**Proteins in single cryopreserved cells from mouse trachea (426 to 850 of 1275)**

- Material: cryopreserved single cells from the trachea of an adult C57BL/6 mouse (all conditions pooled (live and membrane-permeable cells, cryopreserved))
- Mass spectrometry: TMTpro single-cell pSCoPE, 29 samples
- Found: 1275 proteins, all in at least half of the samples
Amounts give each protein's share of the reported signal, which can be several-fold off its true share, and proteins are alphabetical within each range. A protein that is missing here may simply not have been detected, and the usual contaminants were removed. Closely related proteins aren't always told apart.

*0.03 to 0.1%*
Putative protein-lysine deacylase ABHD14B (Abhd14b); Acetyl-coenzyme A synthetase 2-like, mitochondrial (Acss1); Beta-centractin (Actr1b); Annexin A8 (Anxa8); Aldehyde oxidase 3 (Aox3); MICOS complex subunit Mic27 (Apool); Aquaporin-4 (Aqp4); Actin-related protein 2/3 complex subunit 4 (Arpc4); Argininosuccinate lyase (Asl).
Bifunctional purine biosynthesis protein ATIC (Atic); ATP synthase F(0) complex subunit e, mitochondrial (Atp5me); Adenylyl cyclase-associated protein 1 (Cap1); Carbonyl reductase [NADPH] 1 (Cbr1); T-complex protein 1 subunit gamma (Cct3); CDGSH iron-sulfur domain-containing protein 1 (Cisd1); Clathrin light chain B (Cltb); Coronin-1C (Coro1c); Cytochrome P450 2S1 (Cyp2s1).
DAZ-associated protein 1 (Dazap1); L-xylulose reductase (Dcxr); D-dopachrome decarboxylase (Ddt); EF-hand domain-containing protein D2 (Efhd2); Ferrochelatase, mitochondrial (Fech); Glutathione reductase, mitochondrial (Gsr); Heterogeneous nuclear ribonucleoprotein U-like protein 2 (Hnrnpul2); Interleukin enhancer-binding factor 3 (Ilf3); Isovaleryl-CoA dehydrogenase, mitochondrial (Ivd).
Importin subunit beta-1 (Kpnb1); Matrin-3 (Matr3); Myelin basic protein (Mbp); Mast cell protease 4 (Mcpt4); Protein Niban 2 (Niban2); 5'(3')-deoxyribonucleotidase, cytosolic type (Nt5c); Prohibitin-2 (Phb2); Proteasome subunit alpha type-7 (Psma7); Ras-related protein Rap-1b (Rap1b/Rap1a).
Retinol-binding protein 1 (Rbp1); Radixin (Rdx); Large ribosomal subunit protein eL18 (Rpl18); Large ribosomal subunit protein uL15 (Rpl27a); Large ribosomal subunit protein eL31 (Rpl31); Large ribosomal subunit protein uL30 (Rpl7); Small ribosomal subunit protein eS28 (Rps28); Protein S100-A1 (S100a1); Deoxynucleoside triphosphate triphosphohydrolase SAMHD1 (Samhd1).
Mitochondrial dicarboxylate carrier (Slc25a10); Tropomodulin-3 (Tmod3); Cytochrome b-c1 complex subunit 8 (Uqcrq); Ubiquitin carboxyl-terminal hydrolase 5 (Usp5); Vesicle-associated membrane protein-associated protein A (Vapa); von Willebrand factor A domain-containing protein 5A (Vwa5a).

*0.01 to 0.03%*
Acyl-CoA dehydrogenase family member 10 (Acad10); Short-chain specific acyl-CoA dehydrogenase, mitochondrial (Acads); Golgi resident protein GCP60 (Acbd3); ATP-citrate synthase (Acly); Acyl-coenzyme A synthetase ACSM1, mitochondrial (Acsm1); Alpha-actinin-1 (Actn1); Actin-related protein 2 (Actr2); Actin-related protein 3 (Actr3); Gamma-adducin (Add3); Adenosine kinase (Adk); ADP-ribosylhydrolase ARH3 (Adprs); ATPase family gene 2 protein homolog A (Afg2a/Katnal2); S-adenosylhomocysteine hydrolase-like protein 1 (Ahcyl1/Ahcyl2); Apoptosis-inducing factor 1, mitochondrial (Aifm1); A-kinase anchor protein 12 (Akap12); CD166 antigen (Alcam); Aldehyde dehydrogenase, cytosolic 1 (Aldh1a7); Aldehyde dehydrogenase family 3 member A2 (Aldh3a2); 4-trimethylaminobutyraldehyde dehydrogenase (Aldh9a1); Polyunsaturated fatty acid lipoxygenase ALOX15 (Alox15); Annexin A7 (Anxa7); AP-2 complex subunit beta (Ap2b1); Apoptosis inhibitor 5 (Api5); MICOS complex subunit Mic26 (Apoo); Rho GTPase-activating protein 1 (Arhgap1); Rho GDP-dissociation inhibitor 2 (Arhgdib); PRA1 family protein 3 (Arl6ip5); Aspartyl/asparaginyl beta-hydroxylase (Asph).
Branched-chain-amino-acid aminotransferase, mitochondrial (Bcat2); BPI fold-containing family A member 1 (Bpifa1); Protein BRICK1 (Brk1); Complement component 1 Q subcomponent-binding protein, mitochondrial (C1qbp); Calcium-binding protein 39 (Cab39); Calpain-1 catalytic subunit (Capn1); Calpain-2 catalytic subunit (Capn2); F-actin-capping protein subunit alpha-1 (Capza1); F-actin-capping protein subunit alpha-2 (Capza2); F-actin-capping protein subunit beta (Capzb); Calpastatin (Cast); Protein CBFA2T3 (Cbfa2t3); Carbonyl reductase [NADPH] 3 (Cbr3); T-complex protein 1 subunit delta (Cct4); T-complex protein 1 subunit epsilon (Cct5); T-complex protein 1 subunit zeta (Cct6a); T-complex protein 1 subunit eta (Cct7); T-complex protein 1 subunit theta (Cct8); Platelet glycoprotein 4 (Cd36); Cingulin (Cgn); Chondroadherin (Chad); MICOS complex subunit Mic19 (Chchd3); Chitinase-like protein 3 (Chil3); Chloride channel CLIC-like protein 1 (Clcc1); ATP-dependent Clp protease proteolytic subunit, mitochondrial (Clpp); Clathrin light chain A (Clta); Chymase (Cma1); UMP-CMP kinase (Cmpk1).
Calponin-3 (Cnn3); Collagen alpha-1(X) chain (Col10a1); Collagen alpha-1(I) chain (Col1a1); Coatomer subunit beta (Copb1); Ciliary rootlet coiled-coil protein 2 (Crocc2); Cysteine and glycine-rich protein 1 (Csrp1); Cystatin-B (Cstb); Catenin alpha-1 (Ctnna1); Catenin beta-1 (Ctnnb1); Dipeptidyl peptidase 1 (Ctsc); Pro-cathepsin H (Ctsh); Src substrate cortactin (Cttn); Aspartate--tRNA ligase, cytoplasmic (Dars1); Acyl-CoA-binding protein (Dbi); m7GpppX diphosphatase (Dcps); Dynactin subunit 2 (Dctn2); Probable ATP-dependent RNA helicase DDX6 (Ddx6); ATP-dependent RNA helicase DHX15 (Dhx15); H/ACA ribonucleoprotein complex subunit DKC1 (Dkc1); Scavenger receptor cysteine-rich domain-containing protein DMBT1 (Dmbt1); DnaJ homolog subfamily A member 2 (Dnaja2); DnaJ homolog subfamily B member 11 (Dnajb11); Dynamin-2 (Dnm2); Aspartyl aminopeptidase (Dnpep); Dynein light chain roadblock-type 1 (Dynlrb1); EH domain-containing protein 1 (Ehd1); Eukaryotic translation initiation factor 3 subunit C (Eif3c); Eukaryotic initiation factor 4A-II (Eif4a2).
Endonuclease domain-containing 1 protein (Endod1); Ectonucleoside triphosphate diphosphohydrolase 2 (Entpd2); Ectonucleoside triphosphate diphosphohydrolase 5 (Entpd5); Epiplakin (Eppk1); Bifunctional glutamate/proline--tRNA ligase (Eprs1); Endoplasmic reticulum resident protein 44 (Erp44); S-formylglutathione hydrolase (Esd); Envoplakin (Evpl); Tissue factor (F3); Fatty acid synthase (Fasn); Four and a half LIM domains protein 1 (Fhl1); Peptidyl-prolyl cis-trans isomerase FKBP1A (Fkbp1a); RNA-binding protein FUS (Fus); Glucose-6-phosphate 1-dehydrogenase X (G6pdx); Trifunctional purine biosynthetic protein adenosine-3 (Gart); Glutamate--cysteine ligase catalytic subunit (Gclc); Guanine deaminase (Gda); Lactoylglutathione lyase (Glo1); Glyoxalase domain-containing protein 4 (Glod4); Guanine nucleotide-binding protein G(s) subunit alpha isoforms short (Gnas); Glycerol-3-phosphate dehydrogenase 1-like protein (Gpd1l); Glutathione S-transferase kappa 1 (Gstk1); Glutathione S-transferase theta-3 (Gstt3); Beta-glucuronidase (Gusb); Hydroxyacyl-coenzyme A dehydrogenase, mitochondrial (Hadh); Vigilin (Hdlbp); 3-hydroxyisobutyrate dehydrogenase, mitochondrial (Hibadh); High mobility group protein B2 (Hmgb2).
Heterogeneous nuclear ribonucleoprotein A1 (Hnrnpa1); Heterogeneous nuclear ribonucleoprotein D0 (Hnrnpd); Heterogeneous nuclear ribonucleoprotein F (Hnrnpf); Heterogeneous nuclear ribonucleoprotein U-like protein 1 (Hnrnpul1); Heterochromatin protein 1-binding protein 3 (Hp1bp3); GTPase HRas (Hras/Nras); (3R)-3-hydroxyacyl-CoA dehydrogenase (Hsd17b8); Heat shock 70 kDa protein 4L (Hspa4l); Basement membrane-specific heparan sulfate proteoglycan core protein (Hspg2); Isocitrate dehydrogenase [NAD] subunit alpha, mitochondrial (Idh3a); Isocitrate dehydrogenase [NAD] subunit gamma 1, mitochondrial (Idh3g); Inositol monophosphatase 1 (Impa1); Kinesin-1 heavy chain (Kif5b); Lysosome-associated membrane glycoprotein 2 (Lamp2); Cytosol aminopeptidase (Lap3); LIM and SH3 domain protein 1 (Lasp1); Mitochondrial proton/calcium exchanger protein (Letm1); Galectin-1 (Lgals1); Gastric triacylglycerol lipase (Lipf); Vesicular integral-membrane protein VIP36 (Lman2); Lon protease homolog, mitochondrial (Lonp1); Leukotriene A-4 hydrolase (Lta4h); Putative RNA-binding protein Luc7-like 2 (Luc7l2); Core histone macro-H2A.2 (Macroh2a2); Microtubule-associated protein 4 (Map4); Calcium uniporter protein, mitochondrial (Mcu); Large ribosomal subunit protein bL12m (Mrpl12); Mitochondrial amidoxime reducing component 2 (Mtarc2).
ATP synthase F(0) complex subunit 8 (Mtatp8); Cytochrome c oxidase subunit 2 (Mtco2); Protein LYRIC (Mtdh); Myosin-10 (Myh10); Myosin-7 (Myh7); Unconventional myosin-Ic (Myo1c); Alpha-N-acetylgalactosaminidase (Naga); Nucleosome assembly protein 1-like 4 (Nap1l4); ATP-dependent (S)-NAD(P)H-hydrate dehydratase (Naxd); NAD(P)H-hydrate epimerase (Naxe); NADH dehydrogenase [ubiquinone] 1 alpha subcomplex subunit 10, mitochondrial (Ndufa10); NADH dehydrogenase [ubiquinone] 1 alpha subcomplex subunit 2 (Ndufa2); NADH dehydrogenase [ubiquinone] 1 alpha subcomplex subunit 9, mitochondrial (Ndufa9); NADH dehydrogenase [ubiquinone] 1 beta subcomplex subunit 10 (Ndufb10); NADH dehydrogenase [ubiquinone] 1 subunit C2 (Ndufc2); NADH dehydrogenase [ubiquinone] iron-sulfur protein 2, mitochondrial (Ndufs2); NADH dehydrogenase [ubiquinone] iron-sulfur protein 4, mitochondrial (Ndufs4); NADH dehydrogenase [ubiquinone] iron-sulfur protein 7, mitochondrial (Ndufs7); NADH dehydrogenase [ubiquinone] flavoprotein 1, mitochondrial (Ndufv1); NADH dehydrogenase [ubiquinone] flavoprotein 2, mitochondrial (Ndufv2); Protein NipSnap homolog 2 (Nipsnap2); NSFL1 cofactor p47 (Nsfl1c); Proliferation-associated protein 2G4 (Pa2g4); Parkinson disease protein 7 homolog (Park7); Programmed cell death 6-interacting protein (Pdcd6ip); Pyridoxal kinase (Pdxk); 6-phosphogluconolactonase (Pgls); Phosphoglucomutase-1 (Pgm1).
Prohibitin 1 (Phb1); 14 kDa phosphohistidine phosphatase (Phpt1); Pirin (Pir); Plastin-3 (Pls3); Purine nucleoside phosphorylase (Pnp); Serum paraoxonase/arylesterase 1 (Pon1); Serum paraoxonase/lactonase 3 (Pon3); Serine/threonine-protein phosphatase PP1-alpha catalytic subunit (Ppp1ca); Protein phosphatase 1 regulatory subunit 7 (Ppp1r7); Serine/threonine-protein phosphatase 2A 65 kDa regulatory subunit A alpha isoform (Ppp2r1a); Proteasome subunit alpha type-3 (Psma3); Proteasome subunit beta type-5 (Psmb5); 26S proteasome regulatory subunit 7 (Psmc2); 26S proteasome regulatory subunit 10B (Psmc6); Polypyrimidine tract-binding protein 1 (Ptbp1); Prostacyclin synthase (Ptgis); Prostaglandin reductase 1 (Ptgr1); Transcriptional activator protein Pur-alpha (Pura); Transcriptional regulator protein Pur-beta (Purb); Apoptosis-associated speck-like protein containing a CARD (Pycard); Dihydropteridine reductase (Qdpr); Ras-related protein Rab-1B (Rab1b); Ras-related protein Rab-6A (Rab6a/Rab6b); Ras-related C3 botulinum toxin substrate 1 (Rac1/Rac2/Rac3); Histone-binding protein RBBP4 (Rbbp4); Splicing factor 45 (Rbm17); RNA-binding protein 8A (Rbm8a); RNA binding motif protein, X-linked-like-1 (Rbmxl1/Rbmx).
Protein RCC2 (Rcc2); Reticulocalbin-2 (Rcn2); Reticulocalbin-3 (Rcn3); Rho-related GTP-binding protein RhoG (Rhog); Aminopeptidase B (Rnpep); Large ribosomal subunit protein uL1 (Rpl10a); Large ribosomal subunit protein uL5 (Rpl11); Large ribosomal subunit protein uL11 (Rpl12); Large ribosomal subunit protein eL13 (Rpl13); Large ribosomal subunit protein uL22 (Rpl17); Large ribosomal subunit protein uL14 (Rpl23); Large ribosomal subunit protein uL23 (Rpl23a); Large ribosomal subunit protein eL27 (Rpl27); Large ribosomal subunit protein uL6 (Rpl9); Small ribosomal subunit protein eS10 (Rps10); Small ribosomal subunit protein uS9 (Rps16); Small ribosomal subunit protein eS19 (Rps19); Small ribosomal subunit protein eS21 (Rps21); RuvB-like 1 (Ruvbl1); Small COPII coat GTPase SAR1B (Sar1b/Sar1a); Sterol carrier protein 2 (Scp2); Leukocyte elastase inhibitor A (Serpinb1a); Serpin B5 (Serpinb5); SH3 domain-binding glutamic acid-rich-like protein 3 (Sh3bgrl3); Tricarboxylate transport protein, mitochondrial (Slc25a1); Mitochondrial 2-oxoglutarate/malate carrier protein (Slc25a11); Electrogenic aspartate/glutamate antiporter SLC25A12, mitochondrial (Slc25a12); Structural maintenance of chromosomes protein 1A (Smc1a).
U1 small nuclear ribonucleoprotein 70 kDa (Snrnp70); Small nuclear ribonucleoprotein-associated protein B (Snrpb/Snrpn); Small nuclear ribonucleoprotein Sm D2 (Snrpd2); Small nuclear ribonucleoprotein Sm D3 (Snrpd3); Sorting nexin-2 (Snx2); Sorting nexin-6 (Snx6); SPARC (Sparc); Mitochondria-eating protein (Spata18); Sorcin (Sri); Serine/arginine-rich splicing factor 10 (Srsf10); Lupus La protein homolog (Ssb); Translocon-associated protein subunit delta (Ssr4); Dolichyl-diphosphooligosaccharide--protein glycosyltransferase subunit STT3A (Stt3a); Activated RNA polymerase II transcriptional coactivator p15 (Sub1); Succinate--CoA ligase [GDP-forming] subunit beta, mitochondrial (Suclg2); Small ubiquitin-related modifier 2 (Sumo2/Sumo3); Sulfite oxidase, mitochondrial (Suox); Transgelin (Tagln); TAR DNA-binding protein 43 (Tardbp); T-complex protein 1 subunit alpha (Tcp1); Mitochondrial import inner membrane translocase subunit Tim13 (Timm13); Tight junction protein 2 (Tjp2); Transmembrane emp24 domain-containing protein 10 (Tmed10); Voltage-gated monoatomic cation channel TMEM109 (Tmem109); Protein disulfide-isomerase TMX3 (Tmx3); Transportin-1 (Tnpo1); Tumor protein D52 (Tpd52); Tropomyosin alpha-1 chain (Tpm1).
Tropomyosin beta chain (Tpm2); Translationally-controlled tumor protein (Tpt1); Tubulin beta-2A chain (Tubb2a/Tubb2b); Thioredoxin domain-containing protein 12 (Txndc12); Thioredoxin domain-containing protein 5 (Txndc5); Thioredoxin-like protein 1 (Txnl1); Ubiquitin-conjugating enzyme E2 L3 (Ube2l3); Ubiquitin-conjugating enzyme E2 variant 2 (Ube2v2/Ube2v1); UDP-glucose:glycoprotein glucosyltransferase 1 (Uggt1); UTP--glucose-1-phosphate uridylyltransferase (Ugp2); Vacuolar protein sorting-associated protein 29 (Vps29); 14-3-3 protein gamma (Ywhag).

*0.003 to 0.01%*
Alpha-2-macroglobulin-like protein 1 (A2ml1); Short/branched chain specific acyl-CoA dehydrogenase, mitochondrial (Acadsb); Acylphosphatase-1 (Acyp1); Alpha-aminoadipic semialdehyde dehydrogenase (Aldh7a1); Acidic leucine-rich nuclear phosphoprotein 32 family member B (Anp32b); Aquaporin-1 (Aqp1); Copper transport protein ATOX1 (Atox1); V-type proton ATPase subunit E 1 (Atp6v1e1).
Biglycan (Bgn); BPI fold-containing family B member 1 (Bpifb1); Chromobox protein homolog 3 (Cbx3); T-complex protein 1 subunit beta (Cct2); Cell division control protein 42 homolog (Cdc42); Acylcarnitine hydrolase (Ces2c/Ces2e); Coatomer subunit zeta-1 (Copz1); Coronin-1A (Coro1a).
Exportin-2 (Cse1l); Cytochrome P450 2B19 (Cyp2b19); Lipoamide acyltransferase component of branched-chain alpha-keto acid dehydrogenase complex, mitochondrial (Dbt); Dynactin subunit 1 (Dctn1); Desmin (Des); DnaJ homolog subfamily A member 4 (Dnaja4); Dipeptidyl peptidase 2 (Dpp7); Cytoplasmic dynein 1 intermediate chain 2 (Dync1i2).
116 kDa U5 small nuclear ribonucleoprotein component (Eftud2); Eukaryotic translation initiation factor 3 subunit A (Eif3a); Eukaryotic translation initiation factor 3 subunit I (Eif3i); ELAV-like protein 1 (Elavl1); Embigin (Emb); Epithelial cell adhesion molecule (Epcam); Extended synaptotagmin-1 (Esyt1); Eukaryotic peptide chain release factor subunit 1 (Etf1).
Peptidyl-prolyl cis-trans isomerase FKBP4 (Fkbp4); Galactose mutarotase (Galm); Glutaminase kidney isoform, mitochondrial (Gls); Guanine nucleotide-binding protein G(q) subunit alpha (Gnaq/Gna14); Guanine nucleotide-binding protein G(I)/G(S)/G(T) subunit beta-1 (Gnb1/Gnb2/Gnb4); Retinoic acid-induced protein 3 (Gprc5a); Glutathione peroxidase 2 (Gpx2); H-2 class I histocompatibility antigen, K-Q alpha chain (H2-K1/H2-D1/H2-Q10/…).
Hyaluronan and proteoglycan link protein 1 (Hapln1); 3-hydroxyisobutyryl-CoA hydrolase, mitochondrial (Hibch); Hypoxanthine-guanine phosphoribosyltransferase (Hprt1); Heat shock protein 105 kDa (Hsph1); Isoleucine--tRNA ligase, mitochondrial (Iars2); KH domain-containing, RNA-binding, signal transduction-associated protein 1 (Khdrbs1); Protein lin-7 homolog C (Lin7c/Lin7b/Lin7a); Leucine-rich PPR motif-containing protein, mitochondrial (Lrpprc).
Acyl-protein thioesterase 1 (Lypla1); Cation-dependent mannose-6-phosphate receptor (M6pr); Mesencephalic astrocyte-derived neurotrophic factor (Manf); Amine oxidase [flavin-containing] B (Maob); Myristoylated alanine-rich C-kinase substrate (Marcks); Matrilin-3 (Matn3); Methylcrotonoyl-CoA carboxylase subunit alpha, mitochondrial (Mccc1); NADP-dependent malic enzyme (Me1).
LRP chaperone MESD (Mesd); Methionine aminopeptidase 2 (Metap2); MICOS complex subunit MIC13 (Micos13); C-1-tetrahydrofolate synthase, cytoplasmic (Mthfd1); Myotrophin (Mtpn); N-acetylneuraminate-9-phosphate synthase (Nans); Nucleosome assembly protein 1-like 1 (Nap1l1); Asparagine--tRNA ligase, cytoplasmic (Nars1).
Neutral cholesterol ester hydrolase 1 (Nceh1); NADH dehydrogenase [ubiquinone] 1 beta subcomplex subunit 6 (Ndufb6); Na(+)/H(+) exchange regulatory cofactor NHE-RF1 (Nherf1); Nidogen-2 (Nid2); Obscurin (Obscn); Ubiquitin thioesterase OTUB1 (Otub1); Succinyl-CoA:3-ketoacid coenzyme A transferase 1, mitochondrial (Oxct1); Programmed cell death protein 6 (Pdcd6).
PDZ and LIM domain protein 5 (Pdlim5); Membrane-associated progesterone receptor component 2 (Pgrmc2); Phosphomannomutase 2 (Pmm2); Inorganic pyrophosphatase 2, mitochondrial (Ppa2); cAMP-dependent protein kinase type I-alpha regulatory subunit (Prkar1a/Prkar1b); Proteasome subunit beta type-1 (Psmb1); 26S proteasome regulatory subunit 6B (Psmc4); 26S proteasome regulatory subunit 8 (Psmc5).
Prostaglandin E synthase 3 (Ptges3); Ras-related protein Rab-5A (Rab5a); RNA-binding protein 39 (Rbm39); Reticulocalbin-1 (Rcn1); Ribonuclease T2-B (Rnaset2b/Rnaset2a); Large ribosomal subunit protein eL38 (Rpl38); Small ribosomal subunit protein uS17 (Rps11); Small ribosomal subunit protein eS24 (Rps24).
Small ribosomal subunit protein eS25 (Rps25); Ras suppressor protein 1 (Rsu1); RuvB-like 2 (Ruvbl2); Protein S100-G (S100g); Sorting and assembly machinery component 50 homolog (Samm50); Prostatic spermine-binding protein (Sbp); Splicing factor 1 (Sf1); Splicing factor 3B subunit 3 (Sf3b3).
Adapter Sh3bgrl (Sh3bgrl); Neutral amino acid transporter B(0) (Slc1a5); Band 3 anion transport protein (Slc4a1); Small nuclear ribonucleoprotein E (Snrpe); Single-stranded DNA-binding protein, mitochondrial (Ssbp1); Threonine--tRNA ligase 1, cytoplasmic (Tars1); Mitochondrial import inner membrane translocase subunit TIM50 (Timm50); Torsin-1A-interacting protein 1 (Tor1aip1).
Tumor protein p53-inducible protein 11 (Trp53i11); Titin (Ttn); Splicing factor U2AF 65 kDa subunit (U2af2); Synaptic vesicle membrane protein VAT-1 homolog (Vat1); Villin-like protein (Vill); DBF4-type zinc finger-containing protein 2 homolog (Zdbf2).